CPNE3 – C2 domain-containing protein in Felis catus [A0ABI7XRD3]

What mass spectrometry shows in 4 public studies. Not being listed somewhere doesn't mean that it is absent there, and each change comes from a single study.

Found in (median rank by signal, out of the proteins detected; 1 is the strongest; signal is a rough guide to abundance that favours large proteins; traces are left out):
renal medulla; rank 340 of 2400 (1 study)
adipose tissue; rank 140 of 350 (1 study)
renal cortex; rank 400 of 2600 (1 study)
connective tissue; rank 450 of 1800 (1 study)
skeletal muscle; rank 1000 of 2100 (1 study)
oocytes; rank 1400 of 3200 (1 study)

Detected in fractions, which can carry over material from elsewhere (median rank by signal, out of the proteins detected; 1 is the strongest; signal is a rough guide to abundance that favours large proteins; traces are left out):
kidney, amyloid fibril extract; rank 87 of 390 (1 study)